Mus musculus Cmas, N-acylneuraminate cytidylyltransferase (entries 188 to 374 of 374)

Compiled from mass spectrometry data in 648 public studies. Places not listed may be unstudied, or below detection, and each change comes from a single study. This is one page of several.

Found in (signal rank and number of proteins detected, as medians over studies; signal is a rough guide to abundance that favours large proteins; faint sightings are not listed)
* MIN6 cells: #2100 of 5600 (2 studies, 1900 to 2400)
* muscle: #1700 of 3500 (2 studies, 1300 to 2000)
* astrocytes: #2300 of 6800 (2 studies, 1500 to 3100)
* gonadal adipose tissue: #2300 of 6400 (1 study)
* BMA3.1A7 cells: #2100 of 5500 (1 study)
* heart left ventricle: #1900 of 4200 (3 studies, 1100 to 2500)
* immortalized macrophages: #1700 of 3400 (2 studies, 1300 to 2100)
* brain endothelial cells: #1900 of 4300 (5 studies, 620 to 2500)
* soleus muscle: #2000 of 4900 (4 studies, 1600 to 2600)
* saliva: #1600 of 2700 (1 study)
* embryonic cerebral cortex: #2300 of 6200 (2 studies, 2200 to 2500)
* spinal cord: #1700 of 3400 (4 studies, 1300 to 2000)
* lens: #1700 of 3100 (2 studies, 1300 to 2000)
* neural stem cells: #2400 of 6500 (2 studies, 2300 to 2500)
* retinal progenitor cells: #2100 of 4700 (1 study)
* lung adenocarcinoma cells: #2200 of 5500 (1 study)
* activated CD4+ T cells: #2000 of 4600 (2 studies, 2000 to 2100)
* heart: #2000 of 4500 (20 studies, middle half 1700 to 2500)
* medial prefrontal cortex: #1500 of 2400 (1 study)
* fibroblasts: #2800 of 7900 (1 study)
* epididymal white adipose tissue: #2300 of 5500 (4 studies, 2200 to 3300)
* aorta: #2200 of 4600 (2 studies, 2000 to 2300)
* pulmonary artery smooth muscle cells: #1500 of 2200 (1 study)
* pluripotent stem cells: #2700 of 7000 (1 study)
* Neuro-2a cells: #2700 of 6900 (3 studies, 1800 to 4700)
* bone marrow monocytes: #2100 of 4100 (1 study)
* cardiac outflow tract: #2500 of 6200 (1 study)
* right ventricle: #2300 of 4900 (3 studies, 2100 to 3300)
* 2-cell embryo: #1600 of 2200 (1 study)
* muscle-tendon junction: #1900 of 3400 (1 study)
* subcutaneous white adipose tissue: #2600 of 6100 (3 studies, 1900 to 3000)
* MH22a cells: #2600 of 6300 (1 study)
* spermatogonia: #2600 of 5900 (2 studies, 2100 to 3000)
* embryonic stem cells: #2500 of 5400 (18 studies, middle half 2400 to 3000)
* liver-recruited macrophages: #2300 of 4600 (1 study)
* gastruloids: #2400 of 5000 (1 study)
* quadriceps muscle: #2200 of 4200 (2 studies, 1700 to 2700)
* anterior presomitic mesoderm: #3000 of 7500 (1 study)
* LM3 cells: #2600 of 5800 (1 study)
* left ventricle: #2400 of 4900 (4 studies, 2000 to 3300)
* paw skin: #2900 of 6900 (2 studies, 2800 to 3000)
* posterior presomitic mesoderm: #3000 of 7400 (1 study)
* gonadal white adipocytes: #3100 of 7600 (1 study)
* somites: #3100 of 7500 (1 study)
* fetal liver HSPCs: #2200 of 3800 (1 study)
* circle of Willis: #2300 of 4000 (1 study)
* hematopoietic progenitor cells: #2900 of 6600 (1 study)
* activated B cells: #3200 of 7800 (2 studies)
* skin fibroblasts: #2700 of 5400 (1 study)
* AML cells: #2800 of 5600 (1 study)
* C2C12 cells: #3100 of 7200 (1 study)
* skeletal muscle: #2400 of 4200 (6 studies, 1600 to 4300)
* mesangial cells: #2200 of 3500 (1 study)
* embryo: #2800 of 5400 (2 studies, 1900 to 3700)
* AML12 cells: #2900 of 5800 (2 studies, 2200 to 3600)
* bone marrow pro/pre-B cells: #2500 of 4200 (1 study)
* small cell lung cancer cells: #3000 of 5700 (1 study)
* embryonic fibroblasts: #3200 of 6500 (13 studies, middle half 2800 to 3600)
* gastrocnemius muscle: #2800 of 4700 (2 studies, 2700 to 2800)
* spermatocytes: #3400 of 7000 (1 study)
* pancreatic cancer organoids: #2900 of 5100 (1 study)
* brown adipose tissue: #3300 of 6600 (2 studies, 3000 to 3700)
* pericytes: #2900 of 5000 (1 study)
* neocortex: #3000 of 5100 (1 study)
* GT1-7 cells: #2700 of 4200 (1 study)
* adipose tissue: #3400 of 6500 (1 study)
* pancreatic cancer cells: #3500 of 7100 (1 study)
* sciatic nerve: #3500 of 7000 (3 studies, 3400 to 3700)
* calvaria: #2900 of 4600 (1 study)
* CGR8 cells: #3400 of 6000 (1 study)
* NIH-3T3 cells: #3200 of 5500 (2 studies, 2300 to 4200)
* head: #3300 of 5800 (1 study)
* mIMCD-3 cells: #3200 of 5100 (2 studies, 2700 to 3800)
* calvarial osteoblasts: #3400 of 4800 (1 study)
* femur: #4000 of 6200 (1 study)
* forearm bone: #4000 of 6400 (1 study)
* pelvis: #4200 of 6100 (1 study)

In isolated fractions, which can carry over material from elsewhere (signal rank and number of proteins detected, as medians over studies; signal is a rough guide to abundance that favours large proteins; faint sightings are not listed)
* liver, pericentric heterochromatin: #120 of 2100 (1 study)
* liver, nucleus: #180 of 2800 (1 study)
* brain, pericentric heterochromatin: #180 of 2800 (1 study)
* forebrain excitatory neurons, nucleus: #290 of 2100 (1 study)
* brain, nucleus: #440 of 3100 (1 study)
* brain microvessels, microvascular fragments: #780 of 9100 (1 study)
* liver, nuclear extract: #710 of 6500 (1 study)
* embryonic stem cells, chromatin: #790 of 6100 (2 studies, 750 to 840)
* inferior colliculus, synaptosome-enriched P2 fraction: #720 of 4700 (1 study)
* embryonic stem cells, nuclear extract: #610 of 3200 (2 studies, 560 to 670)
* liver, post-nuclear supernatant: #740 of 3800 (1 study)
* heart left ventricle, soluble fraction: #1000 of 5500 (1 study)
* cortical neuron soma, soma: #1000 of 5800 (1 study)
* induced regulatory T cells, cell surface: #690 of 2400 (1 study)
* bone marrow, membranes: #1500 of 8900 (1 study)
* pluripotent stem cells, chromatin: #1200 of 5600 (1 study)
* retina outer nuclear layer, outer nuclear layer: #900 of 3200 (1 study)
* early differentiated embryonic stem cells, chromatin: #1100 of 4200 (1 study)
* brain endothelial cells, extracellular vesicles: #1300 of 4900 (1 study)
* kidney, nuclear extract: #1600 of 7200 (1 study)
* bone marrow, cytoplasm: #1700 of 7300 (1 study)
* lung, nuclear extract: #2100 of 7400 (1 study)

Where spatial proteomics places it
* nucleus: liver, RAW264.7 cells

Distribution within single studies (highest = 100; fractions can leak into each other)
* glomerular endothelial cells 100, podocytes 30, mesangial cells 21
* microglia 100, cultured microglia 37, BV-2 cells 14
* large intestine 100, brain 61, liver 53, small intestine 42, down to skeletal muscle 10
* dorsal root ganglion 100, dorsal spinal cord 49, paw skin 18, sciatic nerve 13
* fractions of neural stem cells: nucleus 100, whole 20, cytosol 12

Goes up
* splenic follicular B cells from mice, sorted and activated in culture with anti-IgM and IL-4 for 24 h; Myc knockout vs control: 1.7x (n=3)
* primary B cells from mouse lymph nodes, activated in culture; rapamycin vs no rapamycin, both with anti-IgM + anti-CD40 + IL-4: 1.5x (n=3)
* primary B cells from mouse lymph nodes; MYCi361 vs untreated, both activated: 1.5x (n=3)
* splenic CD23+ B cells from mice, purified and stimulated in vitro; TLR9 ligand added vs none, in wild-type B cells stimulated with anti-IgM and anti-CD40: 1.8x (n=4)
* splenic CD23+ B cells from mice, purified and stimulated in vitro; TLR9 ligand added vs none, in Rock1 knockout B cells stimulated with anti-IgM and anti-CD40: 1.9x (n=4)
* subcellular fractions of mouse Ba/F3 cells expressing FLT3-ITD in the juxtamembrane domain; midostaurin (100 nM, 24 h) vs untreated: 2x (n=3)
* cultured mouse cells with mutant ZNG1 vs cultured mouse cells with wild-type ZNG1; ZNG1 mutant vs wild type, both with Beng50: 1.6x (n=4)
* immortalized mouse embryonic fibroblasts; Lonp1 siRNA knockdown vs non-targeting siRNA, both in Clpp knockout cells: quantified only in CLPP KO + LONP1 KD (n=3)
* epididymal visceral white adipose tissue of mice; 8 weeks high-fat diet vs 8 weeks regular chow: 4.9x (n=5)
* epididymal visceral white adipose tissue of mice; 4 weeks high-fat diet then 4 weeks chow vs 8 weeks regular chow: 4.5x (n=5)
* NP-40 soluble fraction of left ventricles of 14-17 week old mice; Rbm20 P635L knock-in vs wild type: 1.3x (n=6)
* NP-40 soluble fraction of left ventricles of 14-17 week old mice; Rbm20 R636Q knock-in vs wild type: 1.5x (n=6)
* allograft tumors of mouse melanoma cells grown in C57BL/6 mice; Ndufs4 knockout vs non-targeting control: 1.4x (n=4)
* mouse NIH/3T3 fibroblasts; cycloheximide vs control: 1.8x (n=4)
* primary hepatocytes isolated from liver of adult male C57BL/6NTac mice and 2D-cultured vs liver of adult male C57BL/6NTac mice; 24 h 2D culture of primary hepatocytes vs whole liver: 2.2x (n=8)
* tibialis anterior skeletal muscle of adult mice; p300/CBP double knockout (day 5) vs wild type: 1.3x (n=3)
* striatum of mice; R6/2 vs non-carrier, both with astrocyte-targeted ZFP: 2.2x (n=3)

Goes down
* primary B cells from mouse lymph nodes, activated in culture; LPS + IL-4 stimulation vs naive: 2.4x (n=3)
* primary B cells from mouse lymph nodes; activated vs naive: 2.5x (n=3)
* B cells purified from lymph nodes of adult C57BL/6 mice; anti-CD40 (40 h) vs naive: 1.5x (n=3)
* B cells purified from lymph nodes of adult C57BL/6 mice; anti-CD40 + IL-4 (40 h) vs naive: 2.8x (n=3)
* B cells purified from lymph nodes of adult C57BL/6 mice; anti-IgM (40 h) vs naive: 3.2x (n=3)
* B cells purified from lymph nodes of adult C57BL/6 mice; anti-IgM + anti-CD40 (40 h) vs naive: 3.4x (n=3); this study has 2 more such comparisons
* blastocysts from C57BL/6J female x PWK/PhJ male mice, cultured in vitro from 8-cell embryos vs full-grown oocytes of C57BL/6J female mice; blastocyst vs full-grown oocyte: 22x (n=2)
* C2C12 mouse myotubes; sorafenib vs DMSO: 1.5x (n=3)
* CD8+ T cells from wild-type mice; CD3/CD28 stimulation for 48 h vs not stimulated, Foxk1 knockout: 4x (n=4)
* EpCAM+ colonic epithelial cells sorted from distal colon of C57BL/6 mice; wild-type C. rodentium-attached cells (6 dpi) vs uninfected: 1.6x (n=3)
* EpCAM+ colonic epithelial cells sorted from distal colon of C57BL/6 mice; CRM12 C. rodentium-attached cells (6 dpi) vs uninfected: 1.5x (n=3)
* mouse embryonic stem cells (E14TG2a) differentiated towards epiblast-like cells; 24 h of epiblast-like cell induction vs untreated: 1.5x (n=4)
* mouse embryonic stem cells (E14TG2a) differentiated towards epiblast-like cells; 48 h of epiblast-like cell induction vs untreated: 2.6x (n=4)
* mouse embryonic stem cells (E14TG2a) differentiated towards epiblast-like cells; 72 h of epiblast-like cell induction vs untreated: 1.5x (n=4)
* mouse E14Tg2a embryonic stem cells; CHIR99021 only (PD0325901 withdrawn) for 1 day vs 2iL: 1.5x (n=3)
* epiblast-like cells differentiated for 48 h from mouse J1 embryonic stem cells vs naive mouse J1 embryonic stem cells cultured in 2i/LIF; epiblast-like cells (48 h differentiation) vs naive embryonic stem cells, both wild type: 2.4x (n=3)
* mouse embryonic stem cell-derived gastruloids; 72 h vs 0 h: 1.5x (n=3)
* immortalized bone-marrow-derived macrophages from mice; Pam3CSK4 priming then transfected Kdo2-lipid A vs untreated: 2.1x (n=3)
* immortalized mouse macrophages (wild type); LPS (6 h) vs untreated: 1.7x (n=3)
* immortalized mouse macrophages with CRISPR MARCKS knockout; LPS (6 h) vs untreated, in MARCKS knockout cells: 1.6x (n=3)
* inguinal white adipose tissue of adult male C57BL/6J mice; high-fat diet-induced obesity vs chow-fed control: 2.1x (n=5)
* Lin-negative leukemia stem cells sorted from spleens of leukemic mice; Slc6a6 (TauT) knockout vs wild type: 1.6x (n=5)
* livers of adult female mice after 24 h fasting; hepatocyte Tsc1 knockout vs wild type: 1.3x (n=4)
* livers of adult female mice after 24 h fasting; hepatocyte Tsc1 knockout with RagA GTP vs wild type: 1.3x (n=4)
* acutely isolated (CD11b MACS) microglia from mice; Cln3Δex7/8 homozygous vs control, at 12 months of age: 1.6x (n=4)
* oocyte-like cells (mini-oocytes) induced in culture from mouse embryonic stem cells vs fully grown oocytes collected from ovaries of mice; 4F mini-oocytes (day 21) vs in vivo fully grown oocytes: 1.8x (n=3)
* oocyte-like cells (mini-oocytes) induced in culture from mouse embryonic stem cells vs fully grown oocytes collected from ovaries of mice; 8F mini-oocytes (day 21) vs in vivo fully grown oocytes: 2.1x (n=3)
* naive CD4+ T cells purified from spleens of mice; 24 h activation with anti-CD3/CD28 vs resting, young mice: 2.2x (n=3)
* pancreatic islets of female mice; beta-cell Vps41 knockout vs floxed control: 1.5x (n=3)
* sorted blood reticulocytes of mice; Ube2h conditional knockout (Vav1-Cre) vs wild type: 1.9x (n=3)
* flow-sorted splenic CD4+ T cells from Plasmodium chabaudi-infected mice at day 6 of infection; activated (CD11a-positive) vs control (CD11a-negative) CD4+ T cells, in wild-type mice: 3.7x (n=3)
* flow-sorted splenic CD4+ T cells from Plasmodium chabaudi-infected mice at day 6 of infection; activated (CD11a-positive) vs control (CD11a-negative) CD4+ T cells, in P2rx7 knockout mice: 7x (n=3)
* subcutaneous white adipose tissue of adult male C57BL/6 mice; high-fat diet in low responders vs control diet: 1.6x (n=5)
* tears of adult female mice; corneal abrasion (18 h) vs basal, in Pax6+/+ mice: 1.6x (n=5)
* tears of adult female mice; corneal abrasion (18 h) vs basal, in Pax6+/- mutant mice: 1.6x (n=5)

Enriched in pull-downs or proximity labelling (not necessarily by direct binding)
* brain tissue of wild-type and R6/2 Huntington's disease model mice, co-immunoprecipitation; anti-RBM5 mouse antibody pull-down vs no-antibody control, R6/2 model: quantified only in HD RBM5 mouse Ab (n=4)
* streptavidin pull-downs from L3-L5 dorsal root ganglia of adult mice fed biotin water; Advillin-Cre TurboID vs Cre-negative control, both given biotin water: 6.6x (n=8)
* streptavidin pull-downs of nuclear lysates from mouse embryonic stem cells expressing BASU-tagged constructs; MBD1 MBD reader-BASU pull-down vs nuclear BASU alone: 2.2x (n=4)

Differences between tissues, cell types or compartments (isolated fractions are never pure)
* extracellular vesicles from mouse 4T1 breast cancer cells; MoVes vs small EVs: 2.7x lower (n=3)
* Mus musculus; isolated brain endothelial cells vs full brain tissue: 1.7x lower (n=4)
* Mus musculus; secretory progenitors and deep crypt secretory cells vs stem cells: 1.6x higher (n=3)
* Mus musculus; cTECs vs mTECs: 1.5x lower (n=3)
* Mus musculus; dorsal spinal cord vs dorsal root ganglia: 2x lower (n=6)
* fractions of E14 mouse embryonic stem cells; nuclear extract vs cytosolic fraction: quantified only in Nuclear extract (n=2)
* Mus musculus; kidney vs brain: 1.5x lower (n=2)
* Mus musculus; kidney vs brain: 1.4x lower (n=2)
* Mus musculus nuclear extract; kidney vs liver, ZT4: 2.4x lower (n=3)
* Mus musculus nuclear extract; kidney vs liver, ZT7: 4.2x lower (n=3)
* hepatocytes sorted by CD73 and E-cadherin from mouse liver; lobule layer 8 vs lobule layer 1: 1.5x lower (n=5)
* Mus musculus nuclear extract; lung vs liver, ZT7: 11x lower (n=3)
* Mus musculus; mesangial cells vs endothelial cells: 4.5x lower (n=5)
* mouse neural stem cells; nucleus vs whole cell input: 5.1x higher (n=4)
* mouse neural stem cells; nucleus vs cytosol: 8.3x higher (n=4)
* Mus musculus; pDC vs cDC1: 1.5x higher (n=4)
* Mus musculus; pDC vs cDC2: 1.5x higher (n=4)
* Mus musculus; podocytes vs endothelial cells: 3.4x lower (n=5)
* Mus musculus; outer nuclear layer vs photoreceptor segments, in control mice: 18x higher (n=6)
* heart tissue of mice; right atrium vs right ventricle: 1.5x higher (n=3)
* Mus musculus T-cell blasts; TIS vs parental cell lysate: quantified only in CD4 T cells (n=3)
* Mus musculus T-cell blasts; exosomes vs parental cell lysate: 180x lower (n=3)
* Mus musculus T-cell blasts; TIS vs parental cell lysate: quantified only in CD8 T cells (n=3)
* Mus musculus T-cell blasts; exosomes vs parental cell lysate: quantified only in CD8 T cells (n=3)
* soleus muscle of mice, dissected into parts; tendon vs central muscle: 3x higher (n=4)

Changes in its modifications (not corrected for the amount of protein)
* S111 phosphorylation (Q99KK2): hippocampus of adult male C57BL/6N mice; pilocarpine-induced status epilepticus vs mock treatment, both 4 h after, diazepam given to both: 1.5x higher (n=4)
* T113 phosphorylation (Q99KK2): hippocampus of adult male C57BL/6N mice; pilocarpine-induced status epilepticus vs mock treatment, both 4 h after, diazepam given to both: 1.4x higher (n=4)